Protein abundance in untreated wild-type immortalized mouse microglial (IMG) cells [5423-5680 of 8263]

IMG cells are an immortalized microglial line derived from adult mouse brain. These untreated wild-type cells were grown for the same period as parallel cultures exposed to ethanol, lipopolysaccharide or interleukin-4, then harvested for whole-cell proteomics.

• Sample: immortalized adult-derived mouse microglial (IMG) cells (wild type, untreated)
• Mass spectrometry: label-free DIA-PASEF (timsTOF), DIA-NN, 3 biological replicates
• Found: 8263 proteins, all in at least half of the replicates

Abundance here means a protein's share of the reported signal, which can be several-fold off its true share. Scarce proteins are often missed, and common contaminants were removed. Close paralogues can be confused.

Cgn [P59242]: 19 ppm; Large1 [Q9Z1M7]: 19 ppm; Anapc10 [Q8K2H6]: 19 ppm; Ddx55 [Q6ZPL9]: 19 ppm; Fem1b [Q9Z2G0]: 19 ppm; 2410004B18Rik [A0A087WQ28]: 19 ppm; Nat2 [P50295]: 19 ppm; RTRAF [Q9CQE8]: 19 ppm; Rprd1a [Q8VDS4]: 19 ppm; Dnah14 [A0A140LIJ4]: 19 ppm; Tmem223 [Q9CQE2]: 19 ppm; Retreg3 [Q9CQV4]: 19 ppm; Arhgap5 [P97393]: 19 ppm; Tcp11l2 [Q8K1H7]: 19 ppm; Aftph [Q80WT5]: 19 ppm; Fibp [Q9JI19]: 19 ppm; Dcaf5 [Q80T85]: 19 ppm; Entpd7 [Q3TCT4]: 19 ppm; Tmem245 [B1AZA5]: 19 ppm.
Mgmt [P26187]: 19 ppm; Pcf11 [G3X9Z4]: 19 ppm; Stk11ip [Q3TAA7]: 19 ppm; Fnbp1l [Q8K012]: 19 ppm; Uhrf1bp1 [B2KF50]: 19 ppm; Map4k1 [P70218]: 19 ppm; Samtor [Q8BXK4]: 19 ppm; Eif2ak3 [Q9Z2B5]: 19 ppm; Foxk2 [Q3UCQ1]: 19 ppm; Def6 [Q8C2K1]: 19 ppm; Fam107b [Q3TGF2]: 19 ppm; Ogfod3 [Q9D136]: 19 ppm; Strip1 [Q8C079]: 19 ppm; Fancd2 [Q80V62]: 19 ppm; Axin1 [O35625]: 19 ppm; Plxnd1 [Q3UH93]: 19 ppm; Swi5 [Q8K3D3]: 19 ppm; Foxj3 [Q8BUR3]: 19 ppm; Rpap1 [Q80TE0]: 19 ppm.
Marf1 [Q8BJ34]: 19 ppm; Mmab [Q9D273]: 19 ppm; Rb1 [P13405]: 19 ppm; Nsrp1 [Q5NCR9]: 19 ppm; Otud5 [Q3U2S4]: 19 ppm; Gba2 [Q69ZF3]: 19 ppm; Pomt1 [Q8R2R1]: 19 ppm; Dnajc25 [A2ALW5]: 19 ppm; Fbxl3 [Q8C4V4]: 19 ppm; Actn2 [Q9JI91]: 19 ppm; Lrrc8a [Q80WG5]: 19 ppm; Gpam [Q61586]: 19 ppm; Pask [Q8CEE6]: 19 ppm; Ash1l [Q99MY8]: 19 ppm; Men1 [O88559]: 19 ppm; Rreb1 [Q3UH06]: 19 ppm; Exoc6b [A6H5Z3]: 19 ppm; Sh3glb2 [Q8R3V5]: 19 ppm; Phlpp1 [Q8CHE4]: 19 ppm.
Retreg2 [Q6NS82]: 19 ppm; Dync2i2 [Q5U4F6]: 19 ppm; Tsen54 [Q8C2A2]: 19 ppm; Man1a1 [P45700]: 19 ppm; Ncoa6 [Q9JL19]: 19 ppm; Erg28 [Q9ERY9]: 19 ppm; Snx14 [Q8BHY8]: 19 ppm; Pkp4 [Q68FH0]: 19 ppm; Cox17 [P56394]: 19 ppm; Bub1 [O08901]: 19 ppm; Chchd6 [Q91VN4]: 19 ppm; Arfgap3 [Q9D8S3]: 19 ppm; Mtcl2 [E1U8D0]: 19 ppm; Ndufv3 [Q3U422]: 19 ppm; Mtm1 [Q9Z2C5]: 19 ppm; Smarca2 [Q6DIC0]: 19 ppm; Col6a6 [Q8C6K9]: 19 ppm; Fn3krp [Q8K274]: 19 ppm; Znf771 [Q8BJ90]: 19 ppm.
Rabepk [Q8VCH5]: 19 ppm; Sephs2 [P97364]: 19 ppm; Ubl4a [P21126]: 19 ppm; Tasor2 [Q5DTT3]: 18 ppm; Eif4ebp1 [Q60876]: 18 ppm; Kdm8 [Q9CXT6]: 18 ppm; Golim4 [Q8BXA1]: 18 ppm; Ralbp1 [Q62172]: 18 ppm; Rnaset2a/Rnaset2b [C0HKG5]: 18 ppm; Dusp19 [Q99N12]: 18 ppm; Mul1 [Q8VCM5]: 18 ppm; Rpgrip1l [Q8CG73]: 18 ppm; Gtse1 [Q8R080]: 18 ppm; Fhip2a [Q8CDM8]: 18 ppm; Pxk [Q8BX57]: 18 ppm; Lsm14b [Q8CGC4]: 18 ppm; Q5XFZ0 (UPF0711 protein C18orf21 homolog): 18 ppm; Hdhd5 [Q91WM2]: 18 ppm; Baz2a [Q91YE5]: 18 ppm.
Fdft1 [P53798]: 18 ppm; Telo2 [Q9DC40]: 18 ppm; Prkd3 [Q8K1Y2]: 18 ppm; Cfl2 [P45591]: 18 ppm; Prelid1 [Q8R107]: 18 ppm; Chd7 [A2AJK6]: 18 ppm; Stard3nl [Q9DCI3]: 18 ppm; Cyld [Q80TQ2]: 18 ppm; Kat2a [Q9JHD2]: 18 ppm; Fbxo33 [Q8VE08]: 18 ppm; Rbmx2 [Q8R0F5]: 18 ppm; Hmmr [Q00547]: 18 ppm; Traf2 [P39429]: 18 ppm; Rmnd1 [Q8CI78]: 18 ppm; Ripor1 [Q68FE6]: 18 ppm; Ambra1 [A2AH22]: 18 ppm; Wasl [Q91YD9]: 18 ppm; Urm1 [Q9D2P4]: 18 ppm; Sema4d [O09126]: 18 ppm.
Slc30a6 [Q8BJM5]: 18 ppm; Aptx [Q7TQC5]: 18 ppm; Sik3 [Q6P4S6]: 18 ppm; Ubap1 [Q8BH48]: 18 ppm; Dgke [Q9R1C6]: 18 ppm; Meak7 [Q8K0P3]: 18 ppm; Gramd1b [Q80TI0]: 18 ppm; Thumpd2 [Q9CZB3]: 18 ppm; Nrde2 [Q80XC6]: 18 ppm; Tank [P70347]: 18 ppm; Bcl2l1 [Q64373]: 18 ppm; Mkrn1 [Q9QXP6]: 18 ppm; Cdca7 [Q9D0M2]: 18 ppm; Arl6ip6 [Q8BH07]: 18 ppm; Tor4a [Q8BH02]: 18 ppm; Dhrsx [Q8VBZ0]: 18 ppm; Zzz3 [Q6KAQ7]: 18 ppm; Hcfc2 [Q9D968]: 18 ppm; Dalrd3 [Q6PJN8]: 18 ppm.
Dock4 [P59764]: 18 ppm; Sgo1 [Q9CXH7]: 18 ppm; Cyhr1 [Q9QXA1]: 18 ppm; Lrmda [Q9D9B4]: 18 ppm; Ap3m2 [Q8R2R9]: 18 ppm; Mllt10 [O54826]: 18 ppm; Q8K039 (Uncharacterized protein KIAA1143 homolog): 18 ppm; Itsn1 [Q9Z0R4]: 18 ppm; Sap30 [O88574]: 18 ppm; Fam234b [Q8BYI8]: 18 ppm; Rbm41 [Q8JZV4]: 18 ppm; Snx29 [Q9D3S3]: 18 ppm; Gtf3a [Q8VHT7]: 18 ppm; Raph1 [F2Z3U3]: 18 ppm; Vezf1 [Q5SXC4]: 18 ppm; Tfpi [O54819]: 18 ppm; Eef1akmt2 [Q9D853]: 18 ppm; Arl11 [Q6P3A9]: 18 ppm; 8030462N17Rik [Q0VAW6]: 18 ppm.
Npat [Q8BMA5]: 18 ppm; Psmb9 [P28076]: 18 ppm; Tnks [Q6PFX9]: 18 ppm; Ccdc88a [Q5SNZ0]: 18 ppm; Gadd45gip1 [Q9CR59]: 18 ppm; Elovl6 [Q920L5]: 18 ppm; Uqcrq [Q9CQ69]: 18 ppm; Slc25a15 [Q9WVD5]: 18 ppm; Ube2q2 [Q8K2Z8]: 18 ppm; Lemd2 [Q6DVA0]: 18 ppm; Fer1l4 [A3KGK3]: 18 ppm; Rwdd2a [Q9D9S3]: 18 ppm; Znf608 [Q56A10]: 18 ppm; Dgkh [D3YXJ0]: 18 ppm; Pigw [Q8C398]: 18 ppm; Csnk1e [Q9JMK2]: 18 ppm; Tarbp2 [P97473]: 18 ppm; Usp1 [Q8BJQ2]: 18 ppm; Dok3 [Q9QZK7]: 18 ppm.
Slc7a8 [Q9QXW9]: 18 ppm; Rubcnl [Q3TD16]: 18 ppm; Lrrfip2 [Q91WK0]: 18 ppm; Ccne1 [Q61457]: 18 ppm; Slc6a12 [P31651]: 18 ppm; Cirbp [P60824]: 18 ppm; Zfp871 [G5E905]: 18 ppm; Rad1 [Q9QWZ1]: 18 ppm; Trim24 [Q64127]: 18 ppm; Mical3 [Q8CJ19]: 18 ppm; Atrn [Q9WU60]: 18 ppm; Rdh12 [Q8BYK4]: 18 ppm; Nemp1 [Q6ZQE4]: 18 ppm; Fbxo38 [Q8BMI0]: 18 ppm; Rpap2 [Q8VC34]: 18 ppm; Cenpf [E9Q3P4]: 18 ppm; Med13 [Q5SWW4]: 18 ppm; Arl2bp [Q9D385]: 18 ppm; Glipr1 [Q9CWG1]: 18 ppm.
Tbc1d9b [Q5SVR0]: 18 ppm; Tbc1d24 [Q3UUG6]: 18 ppm; Gmeb2 [P58929]: 18 ppm; Ube2j2 [Q6P073]: 18 ppm; Klhl25 [Q8R2P1]: 18 ppm; Llgl1 [Q80Y17]: 18 ppm; Mideas [E9Q2I4]: 18 ppm; Cep76 [Q0VEJ0]: 18 ppm; Rchy1 [Q9CR50]: 18 ppm; Epn2 [Q8CHU3]: 18 ppm; Gpatch8 [A2A6A1]: 18 ppm; Stat5a [P42230]: 18 ppm; Zcrb1 [Q9CZ96]: 18 ppm; Cops7b [Q8BV13]: 18 ppm; Hivep3 [A2A884]: 18 ppm; Tbc1d4 [Q8BYJ6]: 17 ppm; Rnf13 [O54965]: 17 ppm; Mphosph6 [Q9D1Q1]: 17 ppm; Xrcc4 [Q924T3]: 17 ppm.
Mrps14 [Q9CR88]: 17 ppm; Serpinb9 [O08797]: 17 ppm; Casp7 [P97864]: 17 ppm; Ccnc [Q62447]: 17 ppm; Togaram1 [Q6A070]: 17 ppm; Mbd2 [Q9Z2E1]: 17 ppm; Extl2 [Q9ES89]: 17 ppm; Cwf19l2 [Q8BG79]: 17 ppm; Mrpl51 [Q9CPY1]: 17 ppm; Znhit3 [Q9CQK1]: 17 ppm; Yju2 [Q9D6J3]: 17 ppm; Casp2 [P29594]: 17 ppm; Cdkn1a [P39689]: 17 ppm; Tfb1m [Q8JZM0]: 17 ppm; Zc3hav1 [D3Z5I1]: 17 ppm; Cmpk2 [Q3U5Q7]: 17 ppm; Adgrl2 [Q8JZZ7]: 17 ppm; Paox [Q8C0L6]: 17 ppm; Pam16 [Q9CQV1]: 17 ppm.
Zyg11b [Q3UFS0]: 17 ppm; Alkbh1 [P0CB42]: 17 ppm; Recql5 [Q8VID5]: 17 ppm; Tefm [Q5SSK3]: 17 ppm; Kansl3 [A2RSY1]: 17 ppm; Srd5a3 [Q9WUP4]: 17 ppm; E2f3 [O35261]: 17 ppm; Rbfa [Q6P3B9]: 17 ppm; Dcaf4 [A0A1Y7VNZ0]: 17 ppm; Fignl1 [Q8BPY9]: 17 ppm; Dennd2b [Q924W7]: 17 ppm; Trub2 [Q91WG3]: 17 ppm; Snx10 [Q9CWT3]: 17 ppm; Setd5 [Q5XJV7]: 17 ppm; Rnf121 [Q8R1Z9]: 17 ppm; Zswim8 [Q3UHH1]: 17 ppm; Mga [A2AWL7]: 17 ppm; Lair1 [Q8BG84]: 17 ppm; Ccdc71l [E9Q4T4]: 17 ppm.
Siglec1 [Q62230]: 17 ppm; Pex6 [Q99LC9]: 17 ppm; Tatdn2 [B7ZNL9]: 17 ppm; Ccne2 [Q9Z238]: 17 ppm; Trim27 [Q62158]: 17 ppm; Map6 [Q7TSJ2]: 17 ppm; Col4a5 [F7CK55]: 17 ppm; Nfatc1 [O88942]: 17 ppm; Serinc1 [Q9QZI8]: 17 ppm; Ccna2 [P51943]: 17 ppm; Suds3 [Q8BR65]: 17 ppm.